# GGCT (Gamma-glutamylcyclotransferase) in Macaca mulatta

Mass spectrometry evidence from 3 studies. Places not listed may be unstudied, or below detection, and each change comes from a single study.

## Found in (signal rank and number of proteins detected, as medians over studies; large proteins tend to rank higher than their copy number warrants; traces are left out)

* facial skin — no. 740 of 3400 (1 study)
* skin of back — no. 1100 of 5300 (1 study)
* superior temporal gyrus — no. 1300 of 6000 (1 study)
* frontal pole — no. 1300 of 6000 (1 study)
* skeletal muscle — no. 770 of 2000 (1 study)
* kidney — no. 1400 of 5900 (1 study)
* hypothalamus — no. 1600 of 6100 (1 study)
* liver — no. 1500 of 4900 (1 study)
* supramarginal gyrus — no. 1700 of 6200 (1 study)
* seminal plasma — no. 900 of 1600 (1 study)
* pituitary gland — no. 2000 of 7200 (1 study)
* adrenal gland — no. 2200 of 7100 (1 study)
* pancreas — no. 2200 of 5300 (1 study)
* spleen — no. 2500 of 6400 (1 study)
* fallopian tube — no. 2900 of 6400 (1 study)
* uterus — no. 2900 of 4800 (1 study)
* duodenum — no. 3300 of 5900 (1 study)
* thymus — no. 3600 of 6800 (1 study)
* carotid artery — no. 3100 of 4500 (1 study)
* stomach — no. 3800 of 6600 (1 study)

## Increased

* albumin-depleted amniotic fluid from pregnant rhesus macaques | gestation day 110 vs day 85 | 1.7-fold (n=7)
* albumin-depleted amniotic fluid from pregnant rhesus macaques | gestation day 135 vs day 85 | 2-fold (n=7)